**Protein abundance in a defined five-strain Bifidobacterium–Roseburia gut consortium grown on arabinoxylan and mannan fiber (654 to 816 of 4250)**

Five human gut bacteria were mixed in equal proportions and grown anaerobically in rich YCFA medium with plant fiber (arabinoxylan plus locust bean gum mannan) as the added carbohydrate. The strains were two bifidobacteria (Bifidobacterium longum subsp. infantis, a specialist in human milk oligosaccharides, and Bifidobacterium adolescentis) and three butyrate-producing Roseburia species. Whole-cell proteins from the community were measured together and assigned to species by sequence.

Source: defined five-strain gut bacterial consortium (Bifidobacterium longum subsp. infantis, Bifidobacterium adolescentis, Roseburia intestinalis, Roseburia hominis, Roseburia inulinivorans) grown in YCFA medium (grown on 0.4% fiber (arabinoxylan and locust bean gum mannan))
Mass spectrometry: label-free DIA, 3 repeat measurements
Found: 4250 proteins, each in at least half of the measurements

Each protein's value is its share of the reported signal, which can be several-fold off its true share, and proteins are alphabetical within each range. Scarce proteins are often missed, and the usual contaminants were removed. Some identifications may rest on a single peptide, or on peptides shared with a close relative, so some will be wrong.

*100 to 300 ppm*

| Symbol | Accession | Protein name | Organism |
| --- | --- | --- | --- |
| A0AAQ2UD55 | A0AAQ2UD55 | Small, acid-soluble spore protein C2 | Roseburia intestinalis |
| afr | C7GCI5 | 1,5-anhydro-D-fructose reductase | Roseburia intestinalis |
| alaS | G2T2S2 | Alanine--tRNA ligase | Roseburia hominis |
| alr | C7GH76 | Alanine racemase | Roseburia intestinalis |
| argH | A0AAQ2UBA3 | Argininosuccinate lyase | Roseburia intestinalis |
| aroC | C7GAE4 | Chorismate synthase | Roseburia intestinalis |
| artM | A0AAQ2UGA3 | Arginine transport ATP-binding protein ArtM | Roseburia intestinalis |
| atpG | A1A3C6 | ATP synthase gamma chain | Bifidobacterium adolescentis |
| atpG | C7GCQ5 | ATP synthase gamma chain | Roseburia intestinalis |
| BAD_0543 | A1A0U1 | Possible alpha beta hydrolase | Bifidobacterium adolescentis |
| Blon_0029 | B7GSI5 | Ferritin, Dps family protein | Bifidobacterium longum |
| Blon_0278 | B7GTW3 | Response regulator receiver protein | Bifidobacterium longum |
| Blon_0540 | B7GP41 | Lactaldehyde reductase | Bifidobacterium longum |
| C0FPS2 | C0FPS2 | Protein-export membrane protein SecG | Roseburia inulinivorans |
| C7GF82 | C7GF82 | Transcriptional repressor NrdR | Roseburia intestinalis |
| catM | C7GA58 | HTH-type transcriptional regulator CatM | Roseburia intestinalis |
| cbh_1 | A0AAQ2Z8C7 | choloylglycine hydrolase | Roseburia intestinalis |
| ce-ne1 | C7G6G3 | Cellobiose 2-epimerase | Roseburia intestinalis |
| celE | A0AAQ2UD05 | Cellulase/esterase CelE | Roseburia intestinalis |
| cymR | A0AAQ2U8V9 | HTH-type transcriptional regulator CymR | Roseburia intestinalis |
| dapA | C7GAJ1 | 4-hydroxy-tetrahydrodipicolinate synthase | Roseburia intestinalis |
| deoB | C7GC93 | Phosphopentomutase | Roseburia intestinalis |
| deoC | G2T3M5 | Deoxyribose-phosphate aldolase | Roseburia hominis |
| engB_1 | A0AAQ2UAI0 | Probable GTP-binding protein EngB | Roseburia intestinalis |
| eno | B7GTK2 | Enolase | Bifidobacterium longum |
| era | C7GAH2 | GTPase Era | Roseburia intestinalis |
| fabH | G2SYG6 | Beta-ketoacyl-[acyl-carrier-protein] synthase III | Roseburia hominis |
| feoB | C7GFK8 | Ferrous iron transport protein B | Roseburia intestinalis |
| ffh | C7GEV7 | Signal recognition particle protein | Roseburia intestinalis |
| fliK | C7GBV6 | Flagellar hook-length control protein | Roseburia intestinalis |
| fliW | C7GBH9 | Flagellar assembly factor FliW | Roseburia intestinalis |
| flK | C7GFP3 | Fluoroacetyl-CoA thioesterase | Roseburia intestinalis |
| fprA | A0ZZF9 | ferredoxin--NADP(+) reductase | Bifidobacterium adolescentis |
| ftsH4_1 | A0AAQ2UBW0 | ATP-dependent zinc metalloprotease FtsH | Roseburia intestinalis |
| fumB | A0AAQ2U724 | Fumarate hydratase class I, anaerobic | Roseburia intestinalis |
| galE | C7G9I6 | NAD dependent epimerase/dehydratase family protein | Roseburia intestinalis |
| galK | G2SXE0 | Galactokinase | Roseburia hominis |
| glgD | C7G8C4 | Glucose-1-phosphate adenylyltransferase | Roseburia intestinalis |
| glgP | C7G8Z7 | Alpha-1,4 glucan phosphorylase | Roseburia intestinalis |
| gltB_2 | A0AAQ2Z7I4 | Ferredoxin-dependent glutamate synthase 1 | Roseburia intestinalis |
| gph_3 | A0AAQ2UFX3 | Phosphoglycolate phosphatase | Roseburia intestinalis |
| gyrB | G2SZF6 | DNA gyrase subunit B | Roseburia hominis |
| hisG | A0AAQ2UBH1 | ATP phosphoribosyltransferase | Roseburia intestinalis |
| hisH | C7G6V7 | Imidazole glycerol phosphate synthase subunit HisH | Roseburia intestinalis |
| hrcA | C7GAI0 | Heat-inducible transcription repressor HrcA | Roseburia intestinalis |
| hup | A1A0V0 | DNA-binding protein HB1 | Bifidobacterium adolescentis |
| ksgA | C7GAN2 | Ribosomal RNA small subunit methyltransferase A | Roseburia intestinalis |
| ligA | C7GCC2 | DNA ligase | Roseburia intestinalis |
| luxS | C7GD57 | S-ribosylhomocysteine lyase | Roseburia intestinalis |
| macB_3 | C7GAD1 | Efflux ABC transporter, permease protein | Roseburia intestinalis |
| mcp4_3 | A0AAQ2Z6B1 | Methyl-accepting chemotaxis protein 4 | Roseburia intestinalis |
| mcp4_6 | C7G7E1 | Methyl-accepting chemotaxis protein 4 | Roseburia intestinalis |
| mcpQ | C7G832 | Methyl-accepting chemotaxis protein McpQ | Roseburia intestinalis |
| mecB | A0AAQ2Z955 | Adapter protein MecA 2 | Roseburia intestinalis |
| metA | A0AAQ2Z675 | Homoserine O-acetyltransferase | Roseburia intestinalis |
| metG | C7GAP2 | Methionine--tRNA ligase | Roseburia intestinalis |
| miaB | C7G7F8 | tRNA-2-methylthio-N(6)-dimethylallyladenosine synthase | Roseburia intestinalis |
| minC | A0AAQ2UDG2 | Probable septum site-determining protein MinC | Roseburia intestinalis |
| moeZ | C7G5L8 | Adenylyltransferase/sulfurtransferase MoeZ | Roseburia intestinalis |
| natA_2 | A0AAQ2UDB9 | ABC transporter ATP-binding protein NatA | Roseburia intestinalis |
| pfp_2 | A0AAQ2Z6F1 | Pyrophosphate--fructose 6-phosphate 1-phosphotransferase | Roseburia intestinalis |
| pgm | A1A0B3 | Phosphoglucomutase | Bifidobacterium adolescentis |
| phoU_2 | C7GAU3 | Na/Pi-cotransporter II-like protein | Roseburia intestinalis |
| pncB | C7GF02 | Nicotinate phosphoribosyltransferase | Roseburia intestinalis |
| prkC_1 | C7GGW3 | non-specific serine/threonine protein kinase | Roseburia intestinalis |
| prpC_1 | C7G7Y8 | Citrate synthase | Roseburia intestinalis |
| pseB | C7GBG7 | UDP-N-acetylglucosamine 4,6-dehydratase | Roseburia intestinalis |
| ptsH_4 | A0AAQ2Z962 | Phosphocarrier protein HPr | Roseburia intestinalis |
| rex | A0AAQ2UDY6 | Redox-sensing transcriptional repressor Rex | Roseburia intestinalis |
| rfbA | C7G9J9 | Glucose-1-phosphate thymidylyltransferase | Roseburia intestinalis |
| RHOM_01070 | G2SZA2 | Stage 0 sporulation protein A homolog | Roseburia hominis |
| RHOM_01265 | G2SZD8 | SseB protein N-terminal domain-containing protein | Roseburia hominis |
| RHOM_02205 | G2T1R9 | Polya polymerase | Roseburia hominis |
| RHOM_02325 | G2T1U3 | Phosphoglucomutase | Roseburia hominis |
| RHOM_02480 | G2T1X4 | M18 family aminopeptidase | Roseburia hominis |
| RHOM_02845 | G2T047 | Transcription accessory protein | Roseburia hominis |
| RHOM_04785 | G2T2D2 | Endosialidase | Roseburia hominis |
| RHOM_05145 | G2T179 | Phosphoribosylformylglycinamidine synthase | Roseburia hominis |
| RHOM_05770 | G2SWI9 | Sugar ABC transporter substrate-binding protein | Roseburia hominis |
| RHOM_06045 | G2T198 | Transketolase, C-terminal subunit | Roseburia hominis |
| RHOM_06670 | G2T2R8 | Purine nucleoside phosphorylase | Roseburia hominis |
| RHOM_07380 | G2SWR3 | ATPase | Roseburia hominis |
| RHOM_08995 | G2SWZ6 | Anaerobic cobalt chelatase cbiK | Roseburia hominis |
| RHOM_09350 | G2SX67 | Ferredoxin hydrogenase | Roseburia hominis |
| RHOM_09490 | G2SX95 | Butyryl-CoA dehydrogenase | Roseburia hominis |
| RHOM_09915 | G2SXQ7 | Inosine monophosphate cyclohydrolase-like domain-containing protein | Roseburia hominis |
| RHOM_11290 | G2SXK9 | Stage 0 sporulation protein A homolog | Roseburia hominis |
| RHOM_11440 | G2SXX0 | Glycosidase related protein | Roseburia hominis |
| RHOM_11965 | G2T456 | Transcriptional regulator | Roseburia hominis |
| RHOM_12220 | G2T564 | dTDP-4-dehydrorhamnose 3,5-epimerase | Roseburia hominis |
| RHOM_12230 | G2T566 | CDP-glucose 4,6-dehydratase | Roseburia hominis |
| RHOM_14845 | G2T5S9 | Cysteine synthase | Roseburia hominis |
| RHOM_14910 | G2SYJ1 | DegV family protein | Roseburia hominis |
| ribA | C7GB08 | Riboflavin biosynthesis protein RibBA | Roseburia intestinalis |
| ribE | A0AAQ2U831 | Riboflavin synthase | Roseburia intestinalis |
| RIL182_00081 | C7GAT5 | Zinc-ribbon domain-containing protein | Roseburia intestinalis |
| RIL182_00317 | A0AAQ2U828 | UPF0033 domain-containing protein | Roseburia intestinalis |
| RIL182_00607 | C7G5B3 | Putative endoribonuclease L-PSP | Roseburia intestinalis |
| RIL182_00630 | C7G585 | HD domain protein | Roseburia intestinalis |
| RIL182_00657 | A0AAQ2Z5H8 | Nucleoid-associated protein | Roseburia intestinalis |
| RIL182_00763 | C7G9I4 | Glycosyltransferase, group 2 family protein | Roseburia intestinalis |
| RIL182_00797 | C7G9E3 | Glycosyltransferase, group 2 family | Roseburia intestinalis |
| RIL182_00846 | A0AAQ2Z6I5 | Uncharacterized protein | Roseburia intestinalis |
| RIL182_00847 | C7GDX7 | Tetratricopeptide repeat protein | Roseburia intestinalis |
| RIL182_01055 | C7G6L0 | HDOD domain protein | Roseburia intestinalis |
| RIL182_01084 | C7G6H6 | Transcriptional regulator, PadR family | Roseburia intestinalis |
| RIL182_01147 | A0AAQ2UA98 | Uncharacterized protein | Roseburia intestinalis |
| RIL182_01477 | C7GF55 | ABC transporter, solute-binding protein | Roseburia intestinalis |
| RIL182_01607 | A0AAQ2Z664 | GTPase | Roseburia intestinalis |
| RIL182_01729 | C7GCC7 | Alkaline shock protein 23 | Roseburia intestinalis |
| RIL182_01733 | C7GCD1 | Farnesyl diphosphate synthase | Roseburia intestinalis |
| RIL182_01872 | C7G7P9 | Putative regulatory protein RIL182_01872 | Roseburia intestinalis |
| RIL182_02202 | C7GBV7 | Magnesium transporter MgtE intracellular domain-containing protein | Roseburia intestinalis |
| RIL182_02747 | C7GID2 | GAD-like protein | Roseburia intestinalis |
| RIL182_02906 | A0AAQ2UCW5 | DUF1015 domain-containing protein | Roseburia intestinalis |
| RIL182_02980 | C7GA80 | DUF4364 domain-containing protein | Roseburia intestinalis |
| RIL182_03163 | A0AAQ2UFR3 | N-acetyltransferase domain-containing protein | Roseburia intestinalis |
| RIL182_03204 | C7G758 | Alpha amylase, catalytic domain protein | Roseburia intestinalis |
| RIL182_03236 | A0AAQ2Z8R1 | Nodulation protein Z (NodZ) | Roseburia intestinalis |
| RIL182_03244 | C7G7A1 | Glycosyltransferase, family 8 | Roseburia intestinalis |
| RIL182_03484 | A0AAQ2Z7Z3 | Oligosaccharide 4-alpha-D-glucosyltransferase | Roseburia intestinalis |
| RIL182_03501 | C7G894 | Calcium-transporting ATPase 1 | Roseburia intestinalis |
| RIL182_03586 | A0AAQ2Z829 | KOW domain-containing protein | Roseburia intestinalis |
| RIL182_03723 | A0AAQ2UFU8 | N-acetyl sugar amidotransferase | Roseburia intestinalis |
| RIL182_03845 | C7GEP6 | Fibronectin type III domain protein | Roseburia intestinalis |
| RIL182_04046 | C7G974 | PSP1 C-terminal domain protein | Roseburia intestinalis |
| rluF | C7GCC1 | Pseudouridine synthase | Roseburia intestinalis |
| ROSEINA2194_02875 | C0FVV0 | Beta-glucosidase | Roseburia inulinivorans |
| rplD | B7GND9 | Large ribosomal subunit protein uL4 | Bifidobacterium longum |
| rplK | B7GNJ6 | Large ribosomal subunit protein uL11 | Bifidobacterium longum |
| rplU | B7GNK3 | Large ribosomal subunit protein bL21 | Bifidobacterium longum |
| rpmI | C7GFZ8 | Large ribosomal subunit protein bL35 | Roseburia intestinalis |
| rpsF | B7GTS2 | Small ribosomal subunit protein bS6 | Bifidobacterium longum |
| rpsG | B7GU48 | Small ribosomal subunit protein uS7 | Bifidobacterium longum |
| rpsJ | B7GNE1 | Small ribosomal subunit protein uS10 | Bifidobacterium longum |
| rsxB_1 | C7GDW8 | 4Fe-4S binding domain protein | Roseburia intestinalis |
| sarZ | C7G5K5 | HTH-type transcriptional regulator SarZ | Roseburia intestinalis |
| spoVG | G2T4D3 | Putative septation protein SpoVG | Roseburia hominis |
| srrA_7 | C7G8E1 | Stage 0 sporulation protein A homolog | Roseburia intestinalis |
| tarL | C7G9H0 | CDP-glycerol:poly(Glycerophosphate) glycerophosphotransferase | Roseburia intestinalis |
| tgt | B7GSQ2 | Queuine tRNA-ribosyltransferase | Bifidobacterium longum |
| thiI | C7GD47 | Probable tRNA sulfurtransferase | Roseburia intestinalis |
| topA | C7GBX0 | DNA topoisomerase 1 | Roseburia intestinalis |
| trmB | C7G965 | tRNA (guanine-N(7)-)-methyltransferase | Roseburia intestinalis |
| trmL | A0AAQ2Z8W1 | Putative tRNA (cytidine(34)-2'-O)-methyltransferase | Roseburia intestinalis |
| tsaD | C7GF48 | tRNA N6-adenosine threonylcarbamoyltransferase | Roseburia intestinalis |
| ttdA_1 | C7GCI7 | Hydrolyase, tartrate alpha subunit/fumarate domain protein, Fe-S type | Roseburia intestinalis |
| tuf | B7GU46 | Elongation factor Tu | Bifidobacterium longum |
| ubiE_1 | C7GHK5 | Methyltransferase domain protein | Roseburia intestinalis |
| valS | A0AAQ2UA76 | Valine--tRNA ligase | Roseburia intestinalis |
| vanW_2 | C7G5X1 | VanW-like protein | Roseburia intestinalis |
| wbnK | A0AAQ2UFV5 | O-antigen biosynthesis glycosyltransferase WbnK | Roseburia intestinalis |
| xdhA | A0AAQ2UEM1 | Xanthine dehydrogenase molybdenum-binding subunit XdhA | Roseburia intestinalis |
| xyl3A_2 | C7GE50 | Glycosyl hydrolase family 3 C-terminal domain protein | Roseburia intestinalis |
| ybaK | A0AAQ2UG58 | Cys-tRNA(Pro)/Cys-tRNA(Cys) deacylase | Roseburia intestinalis |
| yciV | A0AAQ2UBK7 | 5'-3' exoribonuclease | Roseburia intestinalis |
| ydcP_2 | C7GD37 | Peptidase, U32 family | Roseburia intestinalis |
| yhaM | C7GG54 | 3'-5' exoribonuclease YhaM | Roseburia intestinalis |
| yidA | A0AAQ2UBA8 | Sugar phosphatase YidA | Roseburia intestinalis |
| yidC2 | A0AAQ2UGC0 | Membrane protein insertase YidC 2 | Roseburia intestinalis |
| yoaH_1 | A0AAQ2Z4Q2 | Methyl-accepting chemotaxis protein YoaH | Roseburia intestinalis |
| yscL | A0AAQ2UCA6 | Yop proteins translocation protein L | Roseburia intestinalis |
| ytrB_2 | C7GGD4 | ABC transporter ATP-binding protein YtrB | Roseburia intestinalis |